# Bacillus subtilis Uncharacterized protein YdjI (ydjI) [O34789]

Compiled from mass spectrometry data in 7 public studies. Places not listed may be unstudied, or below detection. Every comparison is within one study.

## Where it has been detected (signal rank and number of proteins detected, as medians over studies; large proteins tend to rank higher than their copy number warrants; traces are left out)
- cultured cells: no. 520 of 1700 (6 studies, 270 to 1000)
- pellicle biofilm: no. 720 of 2500 (1 study)

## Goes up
- Bacillus subtilis strain 168 (KM0) cells grown in mineral salt medium; 75 g/L surfactin (10 min) vs untreated: 1.5-fold (n=3)
- Bacillus subtilis PY79 wild-type cells; 3% ethanol (60 min) vs untreated: 2.2-fold (n=3)
- Bacillus subtilis PY79 cells with clean deletion of rsbRA-rsbS and all other stressosome components; 3% ethanol (60 min) vs untreated, in stressosome deletion strain: 3.2-fold (n=3)
- Bacillus subtilis PY79 cells with stop codons in rsbRA and rsbS and deletion of other stressosome components; 3% ethanol (60 min) vs untreated, in rsbRA/rsbS stop-codon strain: 2.7-fold (n=3)

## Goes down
- Bacillus subtilis 168 cells grown in LB; transition phase vs late exponential phase, (p)ppGpp0 mutant: 1.6-fold (n=4)